## Chlamydomonas reinhardtii CHLRE_03g207700v5, Uncharacterized protein

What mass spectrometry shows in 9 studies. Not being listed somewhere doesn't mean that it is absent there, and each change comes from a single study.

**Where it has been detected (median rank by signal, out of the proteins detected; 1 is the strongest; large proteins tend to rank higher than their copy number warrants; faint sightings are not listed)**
  cultured cells | no. 1000 of 2700 (9 studies, middle half 960 to 1100)

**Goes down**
  Chlamydomonas reinhardtii CC-4349 cells grown photoautotrophically | very low CO2 (24 h) vs high CO2, in wild type | 1.8-fold (n=6)
  Chlamydomonas reinhardtii CC-4349 cells grown photoautotrophically | very low CO2 (24 h) vs high CO2, in CP12 deletion mutant | 1.8-fold (n=6)